## Rattus norvegicus Pomt1 Protein O-mannosyl-transferase 1 [Q99PR0]

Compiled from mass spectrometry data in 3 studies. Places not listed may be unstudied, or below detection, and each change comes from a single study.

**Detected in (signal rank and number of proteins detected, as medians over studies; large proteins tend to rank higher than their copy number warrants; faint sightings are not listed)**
- R28 cells — #1800 of 4200 (1 study)
- bone marrow mesenchymal stromal cells — #3800 of 7300 (1 study)

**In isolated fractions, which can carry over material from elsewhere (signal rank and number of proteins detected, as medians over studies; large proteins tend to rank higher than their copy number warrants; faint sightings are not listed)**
- L6 myoblasts, membranes — #1200 of 6200 (1 study)

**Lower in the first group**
- membrane-enriched fraction of rat L6 myoblast cell line differentiated into myotubes | 3 days of differentiation vs undifferentiated myoblasts | 1.5x (n=3)
- membrane-enriched fraction of rat L6 myoblast cell line differentiated into myotubes | 7-day myotubes vs undifferentiated myoblasts | 2.2x (n=3)